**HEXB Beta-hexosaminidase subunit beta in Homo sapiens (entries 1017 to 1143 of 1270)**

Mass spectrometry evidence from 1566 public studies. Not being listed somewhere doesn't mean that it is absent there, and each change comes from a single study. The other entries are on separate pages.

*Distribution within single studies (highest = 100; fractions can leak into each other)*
* MM1 cells 100, Mono-Mac-6 cells 40, U-937 cells 40, MOLM-13 cells 33, down to NB4 cells 3
* SK-MEL-3 cells 100, SH-4 cells 52, RPMI-7951 cells 29, A375 cells 28, down to SK-MEL-1 cells 22
* Kasumi-10 cells 100, COG-LL-355h cells 99, TALL-104 cells 90, TMD5 cells 83, down to MN-60 cells 20
* TT cells 100, SU.86.86 cells 64, KYSE-270 cells 33, COR-L24 cells 4
* foreskin fibroblasts 100, 2102Ep cells 60, embryonic stem cells 37
* fractions of trophectoderm stem cells: whole 100, extracellular vesicles 26, nanovesicles 15
* stromal vascular fraction 100, white adipose tissue 27, adipocytes 9
* RPE1 cells 100, HCT116 cells 68, HEK293T cells 40, U2OS cells 18
* PLC/PRF/5 cells 100, SNU-387 cells 55, SNU-182 cells 42, HepG2 cells 41, down to HuH-1 cells 18
* SK-MEL-2 cells 100, LPS141 cells 68, A431 cells 56, BLM cells 39, down to NCI-H1975 cells 24
* PANC-1 cells 100, AsPC-1 cells 81, HPAC cells 70, MIA PaCa-2 cells 62, down to SW1990 cells 20
* LNCaP cells 100, HepG2 cells 90, GAMG cells 63, Jurkat cells 47, down to U2OS cells 12
* PLC/PRF/5 cells 100, SNU-387 cells 56, SNU-182 cells 42, HepG2 cells 41, down to HuH-1 cells 19
* NCI-H1437 cells culture medium 100, NCI-H1975 cells culture medium 87, NCI-H23 cells culture medium 17
* astrocytes 100, GIN8 cells 78, GIN28 cells 52, GIN31 cells 38
* GIN8 cells membranes 100, astrocytes membranes 79, GIN28 cells membranes 60, GIN31 cells membranes 46
* pancreatic stellate cells 100, PANC-1 and stellate cell co-culture 54, PANC-1 cells 47
* pancreatic stellate cells 100, PANC-1 and stellate cell co-culture 49, PANC-1 cells 47
* IGROV1 cells 100, JHOC-5 cells 67, NIH:OVCAR-3 cells 66, ES-2 cells 44, down to KURAMOCHI cells 30
* fractions of neural stem cells: cytosol 100, whole 88, nucleus 34
* fractions of DiFi cells: non-vesicular fraction 100, heavy extracellular vesicles 68, extracellular vesicles 9
* NOMO-1 cells 100, K562 cells 35, MOLM-16 cells 29
* MCF10A cells 100, BT-549 cells 34, MDA-MB-231 cells 30
* fractions of HEK293T cells: REEP5-positive ER membrane vesicles 100, microsomes 41, whole 23
* fractions of HEK293T cells: SEC61b-positive ER membrane vesicles 100, microsomes 49, whole 29
* fractions of MDA-MB-231 cells: large extracellular vesicles 100, blebbisomes 96, motile vesicles 90, small extracellular vesicles 34

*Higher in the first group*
* 6 Gy irradiation (48 h) vs untreated, in PBRM1 knockout cells — human 1BR3-hTERT immortalized fibroblasts — 1.8x (n=2)
* doxycycline-induced EWSR1-FLI1 knockdown vs untreated — human A673 Ewing sarcoma cells with doxycycline-inducible EWSR1-FLI1 shRNA — 1.9x (n=3)
* about 31-33 weeks vs about 20 weeks of gestation — albumin-depleted amniotic fluid from pregnant women — 1.5x (n=7)
* EBV infection (14 days) vs uninfected — primary B cells isolated from human peripheral blood and cultured — 1.5x (n=3)
* EBV infection (28 days) vs uninfected — primary B cells isolated from human peripheral blood and cultured — 1.6x (n=3)
* 24 h after induction vs uninduced, both DMSO vehicle — chromatin fraction of human BLaER1 cells — 3.4x (n=3)
* hESC-macrophage engraftment vs no macrophages, day 3 — engineered cardiac microtissues from human embryonic stem cell-derived cardiomyocytes and fibroblasts — 2.9x (n=7)
* hESC-macrophage engraftment vs no macrophages, day 14 — engineered cardiac microtissues from human embryonic stem cell-derived cardiomyocytes and fibroblasts — 3.9x (n=9)
* TWS119 (7 µmol/L) vs DMSO — chronically stimulated human primary CD8+ T cells expanded in culture — 2.1x (n=3)
* day 70 vs day 0 of differentiation — human cerebral organoids derived from stem cells — 1.4x (n=4)
* day 120 vs day 0 of differentiation — human cerebral organoids derived from stem cells — 1.7x (n=4)
* wild-type anastellin (30 µM, 24 h) vs untreated — conditioned basal media from primary human coronary artery smooth muscle cells — 1.7x (n=3)
* neurons vs neural progenitor cells — cortical neurons differentiated from human induced pluripotent stem cells vs neural progenitor cells differentiated from human induced pluripotent stem cells — 2.3x (n=6)
* Torin plus ATR inhibitor vs Torin alone — cultured human cells (FamB set) — 1.4x (n=4)
* 60 days of differentiation vs undifferentiated stem cells — human neocortex-derived neuroepithelial stem cell cultures — 3.2x (n=3)
* 90 days of differentiation vs undifferentiated stem cells — human neocortex-derived neuroepithelial stem cell cultures — 2.7x (n=3)
* 120 days of differentiation vs undifferentiated stem cells — human neocortex-derived neuroepithelial stem cell cultures — 3.6x (n=2)
* 3D bioreactor vs 2D plate culture, supermeres — conditioned medium of human DiFi colorectal cancer cells — 2.2x (n=3)
* embryoid body differentiation vs undifferentiated stem cells — embryoid bodies differentiated from human HS980 embryonic stem cells vs human HS980 embryonic stem cells — 1.4x (n=3)
* active eosinophilic esophagitis vs controls without active disease — esophageal biopsies from people — 1.6x (n=15)
* doxycycline-induced EWSR1-FLI1 knockdown vs untreated — human EW-1 Ewing sarcoma cells with doxycycline-inducible EWSR1-FLI1 shRNA — 1.8x (n=3)
* doxycycline-induced EWSR1-FLI1 knockdown vs untreated — human EW-22 Ewing sarcoma cells with doxycycline-inducible EWSR1-FLI1 shRNA — 1.9x (n=3)
* 5 µM DDI199 (48 h) vs untreated — patient-derived GNS166 glioma stem cells — 4.8x (n=3)
* 5 µM FRB44 vs untreated — patient-derived GNS166 glioma stem cells cultured as adherent neural stem cell cultures — 2x (n=4)
* 5 µM FRB56 vs untreated — patient-derived GNS166 glioma stem cells cultured as adherent neural stem cell cultures — 2x (n=4)
* YRDC knockdown vs control knockdown, both in high threonine medium — human GSC456 glioblastoma stem cells — 2.1x (n=4)
* USP18 knockout vs wild type, both treated with IFN — human HAP1 cells — quantified only in KO + IFN (n=3)
* CSC-enriched spheroids in serum-free 3D culture vs adherent parental cells in serum-containing medium — human HCT116 colorectal cancer cells — 2.4x (n=3)
* MRPS27 knockout vs wild type — human HEK293 cells — 2x (n=4)
* COX6B1 knockout vs wild type — human HEK293 cells — 1.8x (n=3)
* ATP5F1B knockout vs wild type — human HEK293 cells — 2x (n=3)
* ATPAF1, ATPAF2 and FMC1 triple knockout vs wild type — mitoplasts from human HEK293 cells — 1.6x (n=2)
* chronic heat stress 39 °C for 4 days vs 37 °C, wild type — human HEK293T cells — 1.6x (n=3)
* chronic heat stress 39 °C for 4 days vs 37 °C, Hsp90α knockout — human HEK293T cells — 1.6x (n=3)
* chronic heat stress 39 °C for 4 days vs 37 °C, Hsp90β knockout — human HEK293T cells — 2x (n=3)
* day 12 of hepatogenic differentiation vs day 0 undifferentiated — human induced pluripotent stem cells undergoing hepatogenic differentiation — 4x (n=4)
* day 12 of HC3X differentiation vs day 0 undifferentiated — human induced pluripotent stem cells undergoing hepatogenic differentiation — 6.4x (n=4)
* day 20 of HC3X differentiation vs day 0 undifferentiated — human induced pluripotent stem cells undergoing hepatogenic differentiation — 8.1x (n=4)
* venetoclax-azacitidine resistant subline vs parental — human HL-60 acute myeloid leukemia cells — 1.9x (n=4)
* sodium butyrate (0.5 mM, 5 days) vs undifferentiated — human HL-60 clone 15 cells — 1.7x (n=4)
* sodium butyrate plus IL-5 (5 days) vs undifferentiated — human HL-60 clone 15 cells — 1.6x (n=4)
* PHD2 and GSTP1 double knockout vs control — human HT29 colorectal cancer cells — 1.8x (n=3)
* ionizing radiation-induced senescence vs proliferating cells — human hTERT RPE-1 retinal pigment epithelial cells — 2.2x (n=4)
* replicative senescent vs proliferative, both ATP-supplemented — NP-40-insoluble fraction of human IMR90 lung fibroblasts — 1.6x (n=4)
* Inflachromene (5 days) vs untreated — proliferative early-passage human IMR90 lung fibroblasts — 1.9x (n=3)
* induced hepatocytes vs iPSCs, both control — induced hepatocytes differentiated from human iPSCs in culture vs human induced pluripotent stem cells — 7.4x (n=5)
* differentiation time point 10 vs time point 1 — human iPSC-derived NGN2-induced glutamatergic neurons — 3x (n=2)
* day 60 vs day 5 of maturation, cTnC D65A mutant — human iPSC-derived cardiomyocytes — 2x (n=3)
* day 17 of differentiation vs day 0 — human induced pluripotent stem cells differentiated into keratinocytes in culture — 2.6x (n=5)
* day 9 of differentiation vs day 0 iPSCs — human Ff-I01 iPSCs differentiated into hepatocyte-like cells in 2D culture — 2.6x (n=3)
* day 11 of differentiation vs day 0 iPSCs — human Ff-I01 iPSCs differentiated into hepatocyte-like cells in 2D culture — 3.6x (n=3)
* day 13 of differentiation vs day 0 iPSCs — human Ff-I01 iPSCs differentiated into hepatocyte-like cells in 2D culture — 4.2x (n=3)
* day 17 of differentiation vs day 0 iPSCs — human Ff-I01 iPSCs differentiated into hepatocyte-like cells in 2D culture — 10x (n=2)
* day 21 of differentiation vs day 0 iPSCs — human Ff-I01 iPSCs differentiated into hepatocyte-like cells in 2D culture — 9.8x (n=3)
* RNF19B activation vs non-targeting control, both after CTL019 CAR-T cells — human JeKo-1 mantle cell lymphoma cells with CRISPR activation — 2x (n=3)
* PMA vs untreated, in SNORD127-inactivated cells — human K562 cells with SNORD127 gene inactivated — 1.7x (n=3)
* heat shock (0 h recovery) vs mock shock — NP-40-soluble proteins of human K562 cells — 1.3x (n=3)
* heat shock (1 h recovery) vs mock shock — NP-40-soluble proteins of human K562 cells — 1.4x (n=3)
* MYLIP knockdown vs non-targeting control — lysosomes isolated by Lyso-IP from human K562 CRISPRi cells (total lysosomal extract) — 1.6x (n=3)
* chromophobe renal cell carcinoma tumour vs adjacent healthy kidney tissue — adjacent non-tumour kidney tissue from patients with chromophobe renal cell carcinoma — 4.6x (n=10)
* differentiation day 1 (24 h) vs proliferating myoblasts (day -1) — immortalized human KM155C25 skeletal muscle satellite cells — 1.4x (n=3)
* differentiation day 2 (48 h) vs proliferating myoblasts (day -1) — immortalized human KM155C25 skeletal muscle satellite cells — 1.4x (n=3)
* hepatocellular carcinoma tumor vs matched adjacent non-tumor tissue — liver tissue of hepatocellular carcinoma patients — 1.9x (n=8)
* hepatocellular carcinoma tumor vs adjacent non-tumorous liver — immune cell-depleted cell pellets (tumor, hepatocyte and stromal cells) from liver tissue of patients with hepatocellular carcinoma — 1.7x (n=29)
* severe alcohol-related hepatitis vs healthy liver — RIPA-soluble protein fraction of human liver tissue — 5.3x (n=11)
* alcohol-related cirrhosis vs healthy liver — RIPA-soluble protein fraction of human liver tissue — 1.9x (n=11)
* severe alcohol-related hepatitis vs alcohol-related cirrhosis — RIPA-soluble protein fraction of human liver tissue — 2.6x (n=12)
* LNCaP prostate cancer cells vs benign RWPE-1 cells, both in MEM — human LNCaP prostate cancer cells vs human RWPE-1 benign prostate epithelial cells — 2.4x (n=3)
* compound T (48 h) vs DMSO — human LNCaP cells — 1.7x (n=3)
* CL1-5 cell line vs CL1-0 cell line — membrane proteins from human lung adenocarcinoma cell lines — 3.9x (n=3)
* M2 macrophages vs monocytes — monocyte-derived myeloid cells from healthy human blood donors vs monocytes from healthy human blood donors — 1.8x (n=3)
* co-culture with neural progenitor cells vs spheroids alone — human MCF-7 breast cancer cells FACS-sorted from 3D spheroids — 1.7x (n=4)
* palbociclib (7 days) vs DMSO, in serum-containing medium — human MDA-MB-231 breast cancer cells — 1.5x (n=2)
* palbociclib (7 days) vs DMSO, serum-free medium for the last 24 h — human MDA-MB-231 breast cancer cells — 1.8x (n=3)
* palbociclib (7 days) vs DMSO — serum-free culture medium of human MDA-MB-231 breast cancer cells — 1.3x (n=3)
* doxycycline-induced EWSR1-FLI1 knockdown vs untreated — human MHH-ES-1 Ewing sarcoma cells with doxycycline-inducible EWSR1-FLI1 shRNA — 2.1x (n=3)
* E14 (1 µM, 18 h) vs DMSO — human MM.1S multiple myeloma cells — 1.6x (n=4)
* wild-type COX4I1 cDNA vs empty vector — mitochondria isolated from COX4I1-knockout human MOLM-13 leukemia cells — 1.4x (n=3)
* 100 nM crenolanib vs DMSO control — human MOLM-14 acute myeloid leukemia cells — 1.5x (n=3)
* crenolanib plus HPI-1 combination vs DMSO control — human MOLM-14 acute myeloid leukemia cells — 1.3x (n=3)
* interleukin-4 (M2a polarisation) vs M-CSF-only control — surface proteins of human monocyte-derived macrophages differentiated in culture from CD14+ blood monocytes — 2.1x (n=2)
* M2a (M-CSF, then IL-4 and IL-13) vs M1 (GM-CSF, then LPS and IFN-γ) — primary human monocyte-derived macrophages differentiated in vitro from blood CD14+ monocytes — 7.1x (n=4)
* M2c (M-CSF, then IL-10) vs M1 (GM-CSF, then LPS and IFN-γ) — primary human monocyte-derived macrophages differentiated in vitro from blood CD14+ monocytes — 6.2x (n=4)
* day 21 neural stem cells vs day 0 iPSCs — 3D neural stem cell spheroids derived from human SBAD2 iPSCs by neural induction vs human SBAD2 induced pluripotent stem cells — 2.1x (n=5)
* doxycycline-induced CDS2 knockout vs DMSO vehicle — human OMM2.5 uveal melanoma cells expressing Cas9 with a doxycycline-inducible CDS2 sgRNA — 1.5x (n=3)
* acinar cell carcinoma vs normal — formalin-fixed paraffin-embedded pancreas tissue from people — 2.1x (n=9)
* pancreatoblastoma vs normal — formalin-fixed paraffin-embedded pancreas tissue from people — 2.4x (n=9)
* pancreatic ductal adenocarcinoma vs normal — formalin-fixed paraffin-embedded pancreas tissue from people — 1.8x (n=9)
* day 59 duct-like organoids vs day 13 pancreatic progenitors — pancreatic cells differentiated in vitro from human embryonic stem cell line HUES8 — 1.9x (n=3)
* 500 nM brequinar (7 days) vs DMSO — human PaTu-8902 pancreatic cancer cells — 1.6x (n=3)
* 5 uM brequinar (7 days) vs DMSO — human PaTu-8902 pancreatic cancer cells — 1.9x (n=3)
* 5 uM brequinar (24 h) vs DMSO — human PaTu-8988T pancreatic cancer cells — 1.4x (n=3)
* STAU1 knockdown vs control — human RD embryonal rhabdomyosarcoma cells — 1.6x (n=3)
* day 18 vs day 0 of neuronal induction, 2D culture — human ReNcell neural stem cells differentiated into neurons — 1.8x (n=2)
* day 3 vs day 0 of neuronal induction, 3D culture — human ReNcell neural stem cells differentiated into neurons — 1.8x (n=2)
* day 8 vs day 0 of neuronal induction, 3D culture — human ReNcell neural stem cells differentiated into neurons — 1.6x (n=2)
* day 18 vs day 0 of neuronal induction, 3D culture — human ReNcell neural stem cells differentiated into neurons — 1.4x (n=2)
* palbociclib 6 days vs 2 days — human RPE1 cells arrested in G1 with palbociclib — 1.4x (n=3)
* FLCN knockout vs FLCN wild-type — human RPTEC/TERT1 renal proximal tubular epithelial cells — 1.8x (n=3)
* retinoic acid (7 days) vs vehicle — human SH-SY5Y neuroblastoma cells — 1.9x (n=3)
* differentiated vs undifferentiated, wild type — human SH-SY5Y neuroblastoma cells — 1.6x (n=3)